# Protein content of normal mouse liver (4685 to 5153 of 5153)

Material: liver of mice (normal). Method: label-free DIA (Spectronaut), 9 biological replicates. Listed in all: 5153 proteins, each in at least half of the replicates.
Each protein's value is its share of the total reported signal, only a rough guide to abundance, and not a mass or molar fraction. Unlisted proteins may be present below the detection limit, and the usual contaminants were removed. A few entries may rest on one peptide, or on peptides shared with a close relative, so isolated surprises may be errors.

gene_name,protein,amount (ppm),found_in
Ppp1r10,Serine/threonine-protein phosphatase 1 regulatory subunit 10,3,9/9
Ptprj,Receptor-type tyrosine-protein phosphatase eta,3,9/9
Rpp30,Ribonuclease P protein subunit p30,3,9/9
Saal1,Protein SAAL1,3,7/9
Golt1b,Vesicle transport protein GOT1B,3,9/9
Asap1,"Arf-GAP with SH3 domain, ANK repeat and PH domain-containing protein 1",3,9/9
Ppp3r1,Calcineurin subunit B type 1,2.9,8/9
Lsp1,Lymphocyte-specific protein 1,2.9,9/9
Cybc1,Cytochrome b-245 chaperone 1,2.9,8/9
Ctr9,RNA polymerase-associated protein CTR9 homolog,2.9,7/9
Pak1ip1,p21-activated protein kinase-interacting protein 1,2.9,9/9
Slc25a47,Solute carrier family 25 member 47,2.9,9/9
Rcl1,RNA 3'-terminal phosphate cyclase-like protein,2.9,6/9
Chm,Rab proteins geranylgeranyltransferase component A 1,2.9,9/9
Sap30bp,SAP30-binding protein,2.9,9/9
Cwc22,Pre-mRNA-splicing factor CWC22 homolog,2.9,9/9
Rnf31,E3 ubiquitin-protein ligase RNF31,2.9,9/9
Ttc33,Tetratricopeptide repeat protein 33,2.9,9/9
Thoc5,THO complex subunit 5 homolog,2.9,8/9
Txnip,Thioredoxin-interacting protein,2.9,7/9
Niban1,Protein Niban 1,2.9,9/9
Pdcd11,Protein RRP5 homolog,2.9,9/9
Wdr45b,WD repeat domain phosphoinositide-interacting protein 3,2.9,8/9
Pde2a,"cGMP-dependent 3',5'-cyclic phosphodiesterase",2.9,9/9
Cdkal1,Threonylcarbamoyladenosine tRNA methylthiotransferase,2.9,7/9
Rpf2,Ribosome production factor 2 homolog,2.9,9/9
Itga9,Integrin alpha-9,2.9,9/9
Gnl3,Guanine nucleotide-binding protein-like 3,2.9,9/9
Ddx27,Probable ATP-dependent RNA helicase DDX27,2.9,9/9
Ptpn9,Tyrosine-protein phosphatase non-receptor type 9,2.9,9/9
Pus1,Pseudouridylate synthase 1 homolog,2.9,8/9
Edem3,ER degradation-enhancing alpha-mannosidase-like protein 3,2.9,9/9
Zcchc8,Zinc finger CCHC domain-containing protein 8,2.9,8/9
Plxnb1,Plexin-B1,2.9,9/9
Arhgap5,Rho GTPase-activating protein 5,2.8,9/9
Cldn2,Claudin-2,2.8,8/9
Rnf170,E3 ubiquitin-protein ligase RNF170,2.8,9/9
Synj1,Synaptojanin-1,2.8,9/9
Ubxn7,UBX domain-containing protein 7,2.8,9/9
Mepce,7SK snRNA methylphosphate capping enzyme,2.8,7/9
Plekho2,Pleckstrin homology domain-containing family O member 2,2.8,9/9
Tifa,TRAF-interacting protein with FHA domain-containing protein A,2.8,6/9
Ubr3,E3 ubiquitin-protein ligase UBR3,2.8,9/9
Uckl1,Uridine-cytidine kinase-like 1,2.8,9/9
Fgf1,Fibroblast growth factor 1,2.8,9/9
Dnajb6,DnaJ homolog subfamily B member 6,2.8,7/9
Atg2a,Autophagy-related protein 2 homolog A,2.8,8/9
Exog,"Nuclease EXOG, mitochondrial",2.8,9/9
Kif2a,Kinesin-like protein KIF2A,2.8,9/9
Steep1,STING ER exit protein,2.8,7/9
Sdhaf4,"Succinate dehydrogenase assembly factor 4, mitochondrial",2.8,9/9
Golga7,Golgin subfamily A member 7,2.8,6/9
Slc25a24,Mitochondrial adenyl nucleotide antiporter SLC25A24,2.8,8/9
Lsg1,Large subunit GTPase 1 homolog,2.8,8/9
Dhrsx,Polyprenol dehydrogenase,2.8,9/9
Pdcl3,Phosducin-like protein 3,2.8,8/9
Rtf2,Replication termination factor 2,2.8,9/9
Impdh1,Inosine-5'-monophosphate dehydrogenase 1,2.7,5/9
Dolk,Dolichol kinase,2.7,9/9
Svil,Supervillin,2.7,9/9
Phospho2,Pyridoxal phosphate phosphatase PHOSPHO2,2.7,9/9
Clcn2,Chloride channel protein 2,2.7,8/9
Atxn3,Ataxin-3,2.7,9/9
Ptp4a1,Protein tyrosine phosphatase type IVA 1,2.7,9/9
Slc22a7,Solute carrier family 22 member 7,2.7,8/9
Riok3,Serine/threonine-protein kinase RIO3,2.7,9/9
Ric8a,Chaperone Ric-8A,2.7,9/9
Rbm28,RNA-binding protein 28,2.7,9/9
Abhd10,"Palmitoyl-protein thioesterase ABHD10, mitochondrial",2.7,8/9
Pik3c2a,Phosphatidylinositol 4-phosphate 3-kinase C2 domain-containing subunit alpha,2.7,9/9
Parp14,Protein mono-ADP-ribosyltransferase PARP14,2.7,9/9
Vwf,von Willebrand factor,2.7,9/9
Elp4,Elongator complex protein 4,2.7,8/9
Prorp,Mitochondrial ribonuclease P catalytic subunit,2.7,9/9
Mlst8,Target of rapamycin complex subunit LST8,2.7,9/9
Pyhin1,Pyrin and HIN domain-containing protein 1,2.7,7/9
Plcb1,"1-phosphatidylinositol 4,5-bisphosphate phosphodiesterase beta-1",2.7,9/9
Thoc2,THO complex subunit 2,2.7,9/9
Gtf2f1,General transcription factor IIF subunit 1,2.7,9/9
Cgnl1,Cingulin-like protein 1,2.7,9/9
Basp1,Brain acid soluble protein 1,2.7,9/9
Cdc73,Parafibromin,2.7,9/9
Rab3ip,Rab-3A-interacting protein,2.7,9/9
Ddx47,Probable ATP-dependent RNA helicase DDX47,2.7,5/9
Mars2,"Methionine--tRNA ligase, mitochondrial",2.7,9/9
Leo1,RNA polymerase-associated protein LEO1,2.7,7/9
Pbrm1,Protein polybromo-1,2.7,7/9
Gtf3c4,General transcription factor 3C polypeptide 4,2.7,9/9
Magi1,"Membrane-associated guanylate kinase, WW and PDZ domain-containing protein 1",2.7,9/9
Nectin1,Nectin-1,2.7,9/9
Rbbp5,Retinoblastoma-binding protein 5,2.7,7/9
Rin3,Ras and Rab interactor 3,2.6,8/9
Enpp6,Glycerophosphocholine cholinephosphodiesterase ENPP6,2.6,9/9
Prpf39,Pre-mRNA-processing factor 39,2.6,6/9
Itfg1,T-cell immunomodulatory protein,2.6,9/9
Sfr1,Swi5-dependent recombination DNA repair protein 1 homolog,2.6,9/9
Fbn1,Fibrillin-1,2.6,6/9
Synpo,Synaptopodin,2.6,7/9
C1qc,Complement C1q subcomponent subunit C,2.6,6/9
Stk25,Serine/threonine-protein kinase 25,2.6,9/9
Cyp2j6,Cytochrome P450 2J6,2.6,6/9
Lsm14b,Protein LSM14 homolog B,2.6,5/9
Nfyb,Nuclear transcription factor Y subunit beta,2.6,5/9
Nol7,U3 small nucleolar RNA-associated protein NOL7,2.6,5/9
Cnrip1,CB1 cannabinoid receptor-interacting protein 1,2.6,9/9
Smpd4,Sphingomyelin phosphodiesterase 4,2.6,9/9
Il6st,Interleukin-6 receptor subunit beta,2.6,9/9
Wdfy3,WD repeat and FYVE domain-containing protein 3,2.6,9/9
Ints8,Integrator complex subunit 8,2.6,9/9
Dhx58,ATP-dependent RNA helicase DHX58,2.6,7/9
Pbdc1,Protein PBDC1,2.6,5/9
Rgl3,Ral guanine nucleotide dissociation stimulator-like 3,2.6,9/9
Grk2,Beta-adrenergic receptor kinase 1,2.6,9/9
Mfap4,Microfibril-associated glycoprotein 4,2.6,9/9
Cebpa,CCAAT/enhancer-binding protein alpha,2.6,6/9
Cdadc1,Cytidine and dCMP deaminase domain-containing protein 1,2.6,6/9
Hspa12a,Heat shock 70 kDa protein 12A,2.6,9/9
Slc35e1,Solute carrier family 35 member E1,2.6,9/9
Usp33,Ubiquitin carboxyl-terminal hydrolase 33,2.6,8/9
Mrpl42,Large ribosomal subunit protein mL42,2.6,8/9
Qrsl1,"Glutamyl-tRNA(Gln) amidotransferase subunit A, mitochondrial",2.5,7/9
Atp7b,Copper-transporting ATPase 2,2.5,9/9
Tmem176b,Transmembrane protein 176B,2.5,9/9
Pik3cb,"Phosphatidylinositol 4,5-bisphosphate 3-kinase catalytic subunit beta isoform",2.5,9/9
Coch,Cochlin,2.5,7/9
Psmg4,Proteasome assembly chaperone 4,2.5,7/9
Cyba,Cytochrome b-245 light chain,2.5,8/9
Toe1,Target of EGR1 protein 1,2.5,9/9
Serpina10,Protein Z-dependent protease inhibitor,2.5,9/9
Lpin1,Phosphatidate phosphatase LPIN1,2.5,7/9
Retreg2,Reticulophagy regulator 2,2.5,9/9
Dock1,Dedicator of cytokinesis protein 1,2.5,9/9
Lrrc8d,Volume-regulated anion channel subunit LRRC8D,2.5,8/9
Mto1,"5-taurinomethyluridine-[tRNA] synthase subunit MTO1, mitochondrial",2.4,9/9
Rint1,RAD50-interacting protein 1,2.4,9/9
Mul1,Mitochondrial ubiquitin ligase activator of NFKB 1,2.4,7/9
Lsm1,U6 snRNA-associated Sm-like protein LSm1,2.4,9/9
Pip4k2c,Phosphatidylinositol 5-phosphate 4-kinase type-2 gamma,2.4,9/9
Heatr5b,HEAT repeat-containing protein 5B,2.4,9/9
Fbln5,Fibulin-5,2.4,5/9
Dip2b,Disco-interacting protein 2 homolog B,2.4,7/9
Osbpl3,Oxysterol-binding protein-related protein 3,2.4,8/9
Mapre2,Microtubule-associated protein RP/EB family member 2,2.4,8/9
Camk2d,Calcium/calmodulin-dependent protein kinase type II subunit delta,2.4,8/9
Kctd21,BTB/POZ domain-containing protein KCTD21,2.4,9/9
Col5a1,Collagen alpha-1(V) chain,2.4,5/9
Uevld,Ubiquitin-conjugating enzyme E2 variant 3,2.4,6/9
Nelfa,Negative elongation factor A,2.4,9/9
C2,Complement C2,2.4,9/9
Grwd1,Glutamate-rich WD repeat-containing protein 1,2.4,8/9
Fhod1,FH1/FH2 domain-containing protein 1,2.3,9/9
Uri1,Unconventional prefoldin RPB5 interactor,2.3,8/9
Tmem209,Transmembrane protein 209,2.3,6/9
Mlx,Max-like protein X,2.3,9/9
Epx,Eosinophil peroxidase,2.3,8/9
Akap12,A-kinase anchor protein 12,2.3,8/9
Tbc1d22a,TBC1 domain family member 22A,2.3,6/9
Tom1l1,TOM1-like protein 1,2.3,9/9
Vps8,Vacuolar protein sorting-associated protein 8 homolog,2.3,8/9
Golga3,Golgin subfamily A member 3,2.3,9/9
Slc12a4,Solute carrier family 12 member 4,2.3,9/9
Cd151,CD151 antigen,2.3,9/9
Rwdd4,RWD domain-containing protein 4,2.3,7/9
P4ha1,Prolyl 4-hydroxylase subunit alpha-1,2.3,8/9
Dis3l,DIS3-like exonuclease 1,2.3,9/9
Glb1l,Beta-galactosidase-1-like protein,2.3,9/9
Lyar,Cell growth-regulating nucleolar protein,2.3,9/9
Fbxo30,F-box only protein 30,2.3,9/9
Snx8,Sorting nexin-8,2.3,8/9
Lpcat2,Lysophosphatidylcholine acyltransferase 2,2.2,6/9
Vps33b,Vacuolar protein sorting-associated protein 33B,2.2,8/9
Cox11,"Cytochrome c oxidase assembly protein COX11, mitochondrial",2.2,6/9
Tnrc6b,Trinucleotide repeat-containing gene 6B protein,2.2,9/9
Ash2l,Set1/Ash2 histone methyltransferase complex subunit ASH2,2.2,9/9
Tmem168,Transmembrane protein 168,2.2,6/9
Sipa1,Signal-induced proliferation-associated protein 1,2.2,7/9
Gimd1,GTPase IMAP family member GIMD1,2.2,9/9
Dyrk1a/Dyrk1b,Dual specificity tyrosine-phosphorylation-regulated kinase 1A,2.2,6/9
Clock,Circadian locomoter output cycles protein kaput,2.2,6/9
Stag1,Cohesin subunit SA-1,2.2,8/9
Usp40,Ubiquitin carboxyl-terminal hydrolase 40,2.2,9/9
Camk1,Calcium/calmodulin-dependent protein kinase type 1,2.2,8/9
Ipo11,Importin-11,2.2,8/9
Lrat,Lecithin retinol acyltransferase,2.2,9/9
Cldn12,Claudin-12,2.2,8/9
Ddx56,Probable ATP-dependent RNA helicase DDX56,2.2,5/9
Rnf125,E3 ubiquitin-protein ligase RNF125,2.2,8/9
Tex10,Testis-expressed protein 10,2.2,9/9
Nol9,Polynucleotide 5'-hydroxyl-kinase NOL9,2.1,9/9
Lad1,Ladinin-1,2.1,9/9
Grcc10,Protein C10,2.1,6/9
D17h6s53e,Uncharacterized protein C6orf47 homolog,2.1,9/9
Slc17a5,Sialin,2.1,8/9
Cybb,NADPH oxidase 2,2.1,9/9
Bcat2,"Branched-chain-amino-acid aminotransferase, mitochondrial",2.1,5/9
Tmem223,Transmembrane protein 223,2.1,9/9
Camsap3,Calmodulin-regulated spectrin-associated protein 3,2.1,8/9
Tle5,TLE family member 5,2.1,8/9
Tmem143,Transmembrane protein 143,2.1,9/9
Vcam1,Vascular cell adhesion protein 1,2.1,7/9
Qrich1,Transcriptional regulator QRICH1,2.1,9/9
Aftph,Aftiphilin,2.1,8/9
S100a4,Protein S100-A4,2.1,7/9
Cfdp1,Craniofacial development protein 1,2.1,9/9
Tubgcp3,Gamma-tubulin complex component 3,2.1,9/9
Ttc7b,Tetratricopeptide repeat protein 7B,2.1,6/9
Ankrd40,Ankyrin repeat domain-containing protein 40,2.1,6/9
Skap2,Src kinase-associated phosphoprotein 2,2.1,5/9
Ints12,Integrator complex subunit 12,2.1,6/9
Arl6ip4,ADP-ribosylation factor-like protein 6-interacting protein 4,2.1,9/9
Glmp,Glycosylated lysosomal membrane protein,2,6/9
Kif1a,Kinesin-like protein KIF1A,2,5/9
Ncf2,Neutrophil cytosol factor 2,2,7/9
Ints5,Integrator complex subunit 5,2,8/9
Cggbp1,CGG triplet repeat-binding protein 1,2,6/9
Hps5,BLOC-2 complex member HPS5,2,8/9
Rcn3,Reticulocalbin-3,2,9/9
Ercc3,General transcription and DNA repair factor IIH helicase/translocase subunit XPB,2,9/9
Tmem176a,Transmembrane protein 176A,2,8/9
Wdr33,pre-mRNA 3' end processing protein WDR33,2,7/9
Lifr,Leukemia inhibitory factor receptor,2,8/9
Slc30a5,Proton-coupled zinc antiporter SLC30A5,2,7/9
Ogfod2,2-oxoglutarate and iron-dependent oxygenase domain-containing protein 2,2,8/9
Pabir2/Pabir1,PABIR family member 2,1.9,9/9
Gcgr,Glucagon receptor,1.9,8/9
Postn,Periostin,1.9,5/9
Elmo1,Engulfment and cell motility protein 1,1.9,7/9
Ccdc158,Coiled-coil domain-containing protein 158,1.9,6/9
Cog8,Conserved oligomeric Golgi complex subunit 8,1.9,9/9
Lztfl1,Leucine zipper transcription factor-like protein 1,1.9,8/9
Sp1,Transcription factor Sp1,1.9,9/9
Ints9,Integrator complex subunit 9,1.9,9/9
Vps41,Vacuolar protein sorting-associated protein 41 homolog,1.9,9/9
Ern1,Serine/threonine-protein kinase/endoribonuclease IRE1,1.9,9/9
Chmp7,Charged multivesicular body protein 7,1.9,9/9
Git1,ARF GTPase-activating protein GIT1,1.9,6/9
Gcc1,GRIP and coiled-coil domain-containing protein 1,1.9,6/9
Idua,Alpha-L-iduronidase,1.9,9/9
Pno1,RNA-binding protein PNO1,1.9,9/9
Iws1,Protein IWS1 homolog,1.9,6/9
Ubr1,E3 ubiquitin-protein ligase UBR1,1.9,9/9
Pdpk1,3-phosphoinositide-dependent protein kinase 1,1.9,7/9
Wdr44,WD repeat-containing protein 44,1.9,9/9
Txndc9,Thioredoxin domain-containing protein 9,1.9,5/9
Nucb2,Nucleobindin-2,1.9,8/9
Tmem102,Transmembrane protein 102,1.9,9/9
Aoc3,Amine oxidase [copper-containing] 3,1.9,5/9
Glmn,Glomulin,1.9,7/9
Nckipsd,NCK-interacting protein with SH3 domain,1.9,9/9
Cdc23,Cell division cycle protein 23 homolog,1.9,9/9
Il16,Pro-interleukin-16,1.9,9/9
Ddx50,ATP-dependent RNA helicase DDX50,1.9,8/9
Agps,"Alkyldihydroxyacetonephosphate synthase, peroxisomal",1.9,9/9
Slc25a19,Mitochondrial thiamine pyrophosphate carrier,1.9,9/9
Cd180,CD180 antigen,1.9,9/9
Septin6,Septin-6,1.9,8/9
Atpsckmt,ATP synthase subunit C lysine N-methyltransferase,1.9,7/9
Ythdc2,3'-5' RNA helicase YTHDC2,1.9,9/9
Dhx32,Putative pre-mRNA-splicing factor ATP-dependent RNA helicase DHX32,1.8,9/9
Agap3,"Arf-GAP with GTPase, ANK repeat and PH domain-containing protein 3",1.8,9/9
Trmt1l,tRNA (guanine(27)-N(2))-dimethyltransferase,1.8,9/9
Efemp1,EGF-containing fibulin-like extracellular matrix protein 1,1.8,5/9
Casp1,Caspase-1,1.8,8/9
Tbck,TBC domain-containing protein kinase-like protein,1.8,8/9
Utp14a,U3 small nucleolar RNA-associated protein 14 homolog A,1.8,9/9
Coil,Coilin,1.8,9/9
Relch,RAB11-binding protein RELCH,1.8,9/9
Akt1,RAC-alpha serine/threonine-protein kinase,1.8,9/9
Thnsl1,Threonine synthase-like 1,1.8,9/9
Ralgapa2,Ral GTPase-activating protein subunit alpha-2,1.8,9/9
Cstf2t,Cleavage stimulation factor subunit 2 tau variant,1.8,5/9
Apbb1ip,Amyloid beta A4 precursor protein-binding family B member 1-interacting protein,1.8,5/9
Garem1,GRB2-associated and regulator of MAPK protein,1.8,7/9
Ifit3,Interferon-induced protein with tetratricopeptide repeats 3,1.8,5/9
Mbd2,Methyl-CpG-binding domain protein 2,1.8,7/9
Gxylt1,Glucoside xylosyltransferase 1,1.7,9/9
Ap4e1,AP-4 complex subunit epsilon-1,1.7,8/9
Rrp1,Ribosomal RNA processing protein 1 homolog A,1.7,9/9
Gpr39,G-protein coupled receptor 39,1.7,8/9
Wipi1,WD repeat domain phosphoinositide-interacting protein 1,1.7,7/9
Ints6,Integrator complex subunit 6,1.7,9/9
Gltp,Glycolipid transfer protein,1.7,6/9
Slc2a1,"Solute carrier family 2, facilitated glucose transporter member 1",1.7,8/9
Gabpa,GA-binding protein alpha chain,1.7,9/9
Wwox,WW domain-containing oxidoreductase,1.7,9/9
Klhdc4,Kelch domain-containing protein 4,1.7,7/9
Ndc1,Nucleoporin NDC1,1.7,8/9
Bnip2,BCL2/adenovirus E1B 19 kDa protein-interacting protein 2,1.7,6/9
Cnnm3,Metal transporter CNNM3,1.7,7/9
Nagpa,N-acetylglucosamine-1-phosphodiester alpha-N-acetylglucosaminidase,1.7,5/9
Fig4,Polyphosphoinositide phosphatase,1.7,9/9
Ppp1r11,E3 ubiquitin-protein ligase PPP1R11,1.7,8/9
Ppp1r9b,Neurabin-2,1.7,5/9
Dbn1,Drebrin,1.7,8/9
Luzp1,Leucine zipper protein 1,1.7,5/9
Cyb5d2,Neuferricin,1.7,8/9
Taf10,Transcription initiation factor TFIID subunit 10,1.7,9/9
Ube2a,Ubiquitin-conjugating enzyme E2 A,1.7,6/9
Snx24,Sorting nexin-24,1.7,9/9
Gtf3c5,General transcription factor 3C polypeptide 5,1.7,7/9
Igkv9-120,Immunoglobulin kappa chain variable 9-120,1.7,5/9
Dido1,Death-inducer obliterator 1,1.7,9/9
Abr,Active breakpoint cluster region-related protein,1.7,6/9
Klc1,Kinesin light chain 1,1.6,5/9
Kti12,Protein KTI12 homolog,1.6,8/9
Sin3a,Paired amphipathic helix protein Sin3a,1.6,8/9
Glipr2,Golgi-associated plant pathogenesis-related protein 1,1.6,8/9
Brat1,Integrator complex assembly factor BRAT1,1.6,9/9
Taf9,Transcription initiation factor TFIID subunit 9,1.6,8/9
Fbxl15,F-box/LRR-repeat protein 15,1.6,8/9
Zbp1,Z-DNA-binding protein 1,1.6,5/9
Tdrp,Testis development-related protein,1.6,6/9
Pi4k2b,Phosphatidylinositol 4-kinase type 2-beta,1.6,9/9
Tmem165,Putative divalent cation/proton antiporter TMEM165,1.6,6/9
Tango6,Transport and Golgi organization protein 6 homolog,1.6,9/9
F8a1,40-kDa huntingtin-associated protein,1.6,8/9
Plekhg3,Pleckstrin homology domain-containing family G member 3,1.6,9/9
Abitram,Protein Abitram,1.6,5/9
Spats2,Spermatogenesis-associated serine-rich protein 2,1.6,8/9
St3gal3,"CMP-N-acetylneuraminate-beta-1,4-galactoside alpha-2,3-sialyltransferase",1.6,9/9
Agpat5,1-acyl-sn-glycerol-3-phosphate acyltransferase epsilon,1.6,6/9
Nfx1,Transcriptional repressor NF-X1,1.6,9/9
Slfn5,Schlafen family member 5,1.6,8/9
Atp2c1,Calcium-transporting ATPase type 2C member 1,1.6,7/9
Pxdn,Peroxidasin homolog,1.5,7/9
Stx2,Syntaxin-2,1.5,8/9
Unc93b1,Protein unc-93 homolog B1,1.5,5/9
Hspa12b,Heat shock 70 kDa protein 12B,1.5,9/9
Ints4,Integrator complex subunit 4,1.5,9/9
Fbxo38,F-box only protein 38,1.5,8/9
Cops7b,COP9 signalosome complex subunit 7b,1.5,9/9
Papss1,Bifunctional 3'-phosphoadenosine 5'-phosphosulfate synthase 1,1.5,7/9
Syk,Tyrosine-protein kinase SYK,1.5,7/9
Mlkl,Mixed lineage kinase domain-like protein,1.5,5/9
Ano6,Anoctamin-6,1.5,9/9
Palm,Paralemmin-1,1.5,9/9
Cd48,CD48 antigen,1.5,7/9
Tut1,Speckle targeted PIP5K1A-regulated poly(A) polymerase,1.5,5/9
Becn1,Beclin-1,1.4,5/9
Usp38,Ubiquitin carboxyl-terminal hydrolase 38,1.4,9/9
Rprd2,Regulation of nuclear pre-mRNA domain-containing protein 2,1.4,6/9
Atrx,Transcriptional regulator ATRX,1.4,9/9
Limd2,LIM domain-containing protein 2,1.4,9/9
Thy1,Thy-1 membrane glycoprotein,1.4,5/9
Elmo2,Engulfment and cell motility protein 2,1.4,5/9
Znf593,Zinc finger protein 593,1.4,6/9
G0s2,G0/G1 switch protein 2,1.4,6/9
Anxa13,Annexin A13,1.4,6/9
Ntaq1,Protein N-terminal glutamine amidohydrolase,1.4,7/9
Exd2,Exonuclease 3'-5' domain-containing protein 2,1.4,9/9
Patj,InaD-like protein,1.4,6/9
Nvl,Nuclear valosin-containing protein-like,1.4,6/9
Nup188,Nucleoporin NUP188,1.4,9/9
Wtap,Pre-mRNA-splicing regulator WTAP,1.4,7/9
Urb1,Nucleolar pre-ribosomal-associated protein 1,1.4,9/9
Ap5m1,AP-5 complex subunit mu-1,1.4,8/9
Cd2bp2,CD2 antigen cytoplasmic tail-binding protein 2,1.4,5/9
Dapk2,Death-associated protein kinase 2,1.3,9/9
Hs2st1,Heparan sulfate 2-O-sulfotransferase 1,1.3,9/9
Tacc2,Transforming acidic coiled-coil-containing protein 2,1.3,8/9
Nat10,RNA cytidine acetyltransferase,1.3,9/9
Anks4b,Ankyrin repeat and SAM domain-containing protein 4B,1.3,5/9
Ece2,Endothelin-converting enzyme 2,1.3,8/9
Tmem201,Transmembrane protein 201,1.3,5/9
Bfar,Bifunctional apoptosis regulator,1.3,9/9
Dph1,2-(3-amino-3-carboxypropyl)histidine synthase subunit 1,1.3,6/9
Ncf1,Neutrophil cytosol factor 1,1.3,5/9
Mtmr6,"Phosphatidylinositol-3,5-bisphosphate 3-phosphatase MTMR6",1.3,6/9
Arf2,ADP-ribosylation factor 2,1.3,9/9
Gca,Grancalcin,1.3,8/9
Otud7b,OTU domain-containing protein 7B,1.3,8/9
Ints10,Integrator complex subunit 10,1.3,9/9
Gm12695,Uncharacterized protein C1orf87 homolog,1.3,7/9
Riox1,Ribosomal oxygenase 1,1.3,9/9
Slc9a1,Sodium/hydrogen exchanger 1,1.3,9/9
Scamp2,Secretory carrier-associated membrane protein 2,1.3,5/9
Ptrhd1,Putative peptidyl-tRNA hydrolase PTRHD1,1.3,5/9
Utp18,U3 small nucleolar RNA-associated protein 18 homolog,1.3,8/9
Znf22,Zinc finger protein 22,1.2,6/9
Senp3,Sentrin-specific protease 3,1.2,7/9
Ppic,Peptidyl-prolyl cis-trans isomerase C,1.2,6/9
Pex12,Peroxisome assembly protein 12,1.2,8/9
Cpeb4,Cytoplasmic polyadenylation element-binding protein 4,1.2,9/9
Arhgap45,Rho GTPase-activating protein 45,1.2,9/9
Map3k7,Mitogen-activated protein kinase kinase kinase 7,1.2,7/9
Accs,1-aminocyclopropane-1-carboxylate synthase-like protein 1,1.2,8/9
Vipas39,Spermatogenesis-defective protein 39 homolog,1.2,9/9
Pigo,"GPI ethanolamine phosphate transferase 3, catalytic subunit",1.2,9/9
Atg4a,Cysteine protease ATG4A,1.2,9/9
Pdzd11,PDZ domain-containing protein 11,1.2,5/9
Nudt18,8-oxo-dGDP phosphatase NUDT18,1.2,8/9
Pcid2,PCI domain-containing protein 2,1.2,9/9
Smchd1,Structural maintenance of chromosomes flexible hinge domain-containing protein 1,1.2,8/9
Cfap20,Cilia- and flagella-associated protein 20,1.2,5/9
Pacs2,Phosphofurin acidic cluster sorting protein 2,1.2,6/9
Vti1a,Vesicle transport through interaction with t-SNAREs homolog 1A,1.1,5/9
Ccnt1,Cyclin-T1,1.1,5/9
Fhip1b,FHF complex subunit HOOK-interacting protein 1B,1.1,6/9
Prkag2,5'-AMP-activated protein kinase subunit gamma-2,1.1,5/9
Smg9,Nonsense-mediated mRNA decay factor SMG9,1.1,6/9
Nrbp1,Nuclear receptor-binding protein,1.1,9/9
Fgd6,"FYVE, RhoGEF and PH domain-containing protein 6",1.1,7/9
Pcif1,mRNA (2'-O-methyladenosine-N(6)-)-methyltransferase,1.1,5/9
Lyve1,Lymphatic vessel endothelial hyaluronic acid receptor 1,1.1,5/9
Znf281,Zinc finger protein 281,1.1,6/9
Gkap1,G kinase-anchoring protein 1,1.1,5/9
Epb41l1,Band 4.1-like protein 1,1.1,5/9
Tcea3,Transcription elongation factor A protein 3,1.1,5/9
Pikfyve,1-phosphatidylinositol 3-phosphate 5-kinase,1,5/9
Gna12,Guanine nucleotide-binding protein subunit alpha-12,1,6/9
Isy1,Pre-mRNA-splicing factor ISY1 homolog,1,6/9
Rtp3,Receptor-transporting protein 3,1,9/9
Ap4b1,AP-4 complex subunit beta-1,1,7/9
Rbm4b,RNA-binding protein 4B,1,6/9
Ubl7,Ubiquitin-like protein 7,0.99,7/9
Xiap,E3 ubiquitin-protein ligase XIAP,0.99,9/9
Nol11,Nucleolar protein 11,0.96,9/9
Ankrd44,Serine/threonine-protein phosphatase 6 regulatory ankyrin repeat subunit B,0.96,5/9
Ints14,Integrator complex subunit 14,0.95,8/9
Dusp12,Dual specificity protein phosphatase 12,0.95,5/9
Rab11fip1,Rab11 family-interacting protein 1,0.93,7/9
Mlf2,Myeloid leukemia factor 2,0.92,5/9
Atp6ap1,V-type proton ATPase subunit S1,0.92,9/9
Slc44a3,Choline transporter-like protein 3,0.91,5/9
Med25,Mediator of RNA polymerase II transcription subunit 25,0.91,6/9
Fcgr4,Low affinity immunoglobulin gamma Fc region receptor III-A,0.9,5/9
Mkln1,Muskelin,0.9,5/9
Esrra,Steroid hormone receptor ERR1,0.88,7/9
Gtf2e1,General transcription factor IIE subunit 1,0.87,5/9
Thada,tRNA (32-2'-O)-methyltransferase regulator THADA,0.86,8/9
Arfrp1,ADP-ribosylation factor-related protein 1,0.86,9/9
Notch2,Neurogenic locus notch homolog protein 2,0.86,8/9
B3galt1,"Beta-1,3-galactosyltransferase 1",0.85,9/9
Heatr5a,HEAT repeat-containing protein 5A,0.83,8/9
Ppp1r14b,Protein phosphatase 1 regulatory subunit 14B,0.82,5/9
Dpy30,Protein dpy-30 homolog,0.79,9/9
Impact,Protein IMPACT,0.78,5/9
Jpt1,Jupiter microtubule associated homolog 1,0.78,7/9
Irf5,Interferon regulatory factor 5,0.77,6/9
Stk3,Serine/threonine-protein kinase 3,0.77,5/9
Ifi27l2b,Interferon alpha-inducible protein 27-like protein 2B,0.77,8/9
Arhgap12,Rho GTPase-activating protein 12,0.75,9/9
Ahr,Aryl hydrocarbon receptor,0.75,8/9
Trim47,E3 ubiquitin-protein ligase TRIM47,0.75,7/9
Dock2,Dedicator of cytokinesis protein 2,0.74,5/9
Pdss2,All trans-polyprenyl-diphosphate synthase PDSS2,0.74,5/9
Vma12,Vacuolar ATPase assembly protein VMA12,0.73,9/9
Tesk2,Dual specificity testis-specific protein kinase 2,0.72,6/9
Mical1,[F-actin]-monooxygenase MICAL1,0.7,7/9
Snx14,Sorting nexin-14,0.66,6/9
Tarbp2,RISC-loading complex subunit TARBP2,0.66,5/9
Jmjd7,Bifunctional peptidase and (3S)-lysyl hydroxylase Jmjd7,0.63,6/9
Rnaseh2a,Ribonuclease H2 subunit A,0.62,5/9
Trmt11,tRNA (guanine(10)-N(2))-methyltransferase TRMT11,0.61,6/9
Slc39a4,Zinc transporter ZIP4,0.58,5/9
Ifit2,Interferon-induced protein with tetratricopeptide repeats 2,0.57,6/9
Tbc1d1,TBC1 domain family member 1,0.56,9/9
Ccnl1,Cyclin-L1,0.53,7/9
Pgm5,Phosphoglucomutase-like protein 5,0.5,5/9
Il1r1,Interleukin-1 receptor type 1,0.48,7/9
Dhx8,ATP-dependent RNA helicase DHX8,0.47,9/9
Rbm19,Probable RNA-binding protein 19,0.46,8/9
Dynlt1,Dynein light chain Tctex-type 1,0.43,5/9
Gimap8,GTPase IMAP family member 8,0.42,9/9
Usp6nl,USP6 N-terminal-like protein,0.39,7/9
Noc4l,Nucleolar complex protein 4 homolog,0.32,5/9
Mthfr,Methylenetetrahydrofolate reductase (NADPH),0.23,5/9
Rab27b,Ras-related protein Rab-27B,0.17,6/9
Esf1,ESF1 homolog,0.12,5/9